== BTBD9 BTB/POZ domain-containing protein 9 in Homo sapiens ==

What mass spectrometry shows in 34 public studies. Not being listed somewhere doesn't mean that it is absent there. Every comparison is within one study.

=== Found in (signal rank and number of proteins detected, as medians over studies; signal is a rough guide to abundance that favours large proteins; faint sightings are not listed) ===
- IMR-90 cells: #4700 of 8800 (1 study)
- mesenchymal stem cells: #4200 of 6300 (1 study)
- HEK293 cells: #5000 of 9100 (2 studies, 4100 to 6000)
- D283 Med cells: #5200 of 9600 (1 study)
- LNCaP cells: #5800 of 8800 (1 study)
- iPSC-derived macrophages: #6000 of 9100 (1 study)
- NCI-H660 cells: #6200 of 9500 (1 study)
- PC-3 cells: #6000 of 9000 (1 study)
- prefrontal cortex: #6000 of 8500 (1 study)
- MDA-MB-468 cells: #6800 of 11000 (1 study)
- 1321N1 cells: #6900 of 11000 (1 study)
- MDA-MB-231 cells: #6500 of 9400 (1 study)
- LS180 cells: #7400 of 11000 (1 study)

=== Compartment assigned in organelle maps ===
- Golgi apparatus, including endosome and lysosome: HCC827 cells, NCI-H322 cells
- plasma membrane: HEK293 cells

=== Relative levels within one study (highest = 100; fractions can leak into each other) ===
- TALL-104 cells 100, MOLT-3 cells 87, CCRF-SB cells 77, Jurkat cells 76, down to BE-13 cells 39

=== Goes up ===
- SARS-CoV-2 infection vs mock, both vehicle-treated — primary normal human bronchial epithelial cells (NHBE) grown in culture — 2.2x (n=6)
- MLN4924 (2 µM, 24 h) vs DMSO — human HEK293T cells — 2.2x (n=3)
- day 1 vs day 0 of neuronal differentiation — H9 human embryonic stem cells differentiating into induced neurons by NGN2 induction — 1.3x (n=2)
- day 4 vs day 0 of neuronal differentiation — H9 human embryonic stem cells differentiating into induced neurons by NGN2 induction — 1.3x (n=2)
- day 6 vs day 0 of neuronal differentiation — H9 human embryonic stem cells differentiating into induced neurons by NGN2 induction — 1.5x (n=2)
- day 8 vs day 0 of neuronal differentiation — H9 human embryonic stem cells differentiating into induced neurons by NGN2 induction — 1.7x (n=2); this study has 2 more such comparisons
- day 7 of neuronal induction vs undifferentiated iPSCs — human iPSC-derived cells carrying doxycycline-inducible NGN2, cultured feeder-free — 1.9x (n=3)
- day 14 of neuronal induction vs undifferentiated iPSCs — human iPSC-derived cells carrying doxycycline-inducible NGN2, cultured feeder-free — 1.9x (n=3)
- day 7 of neuronal differentiation vs undifferentiated iPSCs — human KOLF2.1J iPSCs differentiated into neurons in culture — 3.5x (n=5)
- day 10 of neuronal differentiation vs undifferentiated iPSCs — human KOLF2.1J iPSCs differentiated into neurons in culture — 3.5x (n=5)
- tamoxifen-resistant (TAMR) cells with 4-hydroxytamoxifen vs parental cells in normal medium — human MCF7 breast cancer cells — 1.9x (n=3)
- differentiated vs undifferentiated, wild type — human SH-SY5Y neuroblastoma cells — 3x (n=3)
- 2% DMSO vs N2B27 medium without DMSO — human naive pluripotent stem cells differentiated in 2D culture toward trophectoderm — 2.5x
- H2O2 (20 min) vs untreated — chromatin fraction of human U2OS cells — quantified only in H2O2 20 min (n=4)
- TBXT-inhibiting DARPin D4 vs control DARPin E3_5, both with non-targeting sgRNA — human UM-Chor1 chordoma cells expressing Cas9 — 1.6x (n=3)

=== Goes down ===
- CB093 (24 h) vs DMSO — human HCT-116 colon cancer cells — 1.8x (n=4)
- BI03058451 (1 µM, 24 h) vs DMSO — human HEK293 cells — 1.8x (n=3)
- cycloheximide (100 µg/ml, 24 h) vs DMSO — human HEK293 cells — 1.7x (n=3)
- CC-885 (1 µM, 24 h) vs DMSO — human HEK293 cells — 1.6x (n=3)
- hypoxia (1% O2, 1 week) vs normoxia (21% O2) — human HEK293 wild-type cells — 2.9x (n=3)
- HSV-1 (MOI 1, 5 days) vs mock infection — human iPSC-derived (KOLF2.1J) neurons differentiated for 21 days — 1.7x (n=3)
- compound T (48 h) vs DMSO — human LNCaP cells — 1.7x (n=3)
- squamous cell carcinoma vs adenocarcinoma — early-stage non-small cell lung cancer tumours — 1.3x (n=32)
- DOT1L inhibitor plus EZH2 inhibitor vs DMSO — human OCI-Ly8 diffuse large B cell lymphoma cells — 1.8x (n=4)
- MVA infection with cytosine arabinoside (12 h) vs mock-infected (12 h) — PMA-differentiated human THP-1 macrophages — 1.4x (n=2)
- reconditioning with whole blood vs decellularized — tissue-engineered human veins — 1.7x (n=15)

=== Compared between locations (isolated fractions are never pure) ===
- nucleus vs cytosol, resting cells — Homo sapiens CD4+ T cells — 3.5x lower (n=3)
- membrane/organelle fraction vs cytosol, resting cells — Homo sapiens CD4+ T cells — 2.6x lower (n=3)

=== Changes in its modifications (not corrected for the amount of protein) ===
- S595 phosphorylation (Q96Q07): cisplatin for 24 h vs untreated, V5-CT45 cells — human OVCAR5 ovarian cancer cells — 2.4x higher (n=4)
- S598 phosphorylation (Q96Q07): cisplatin for 24 h vs untreated, V5-CT45 cells — human OVCAR5 ovarian cancer cells — 2.4x higher (n=4)
- S599 phosphorylation (Q96Q07): 10% serum (10 min) vs untreated — human BT-474 cells — 10x lower (n=4)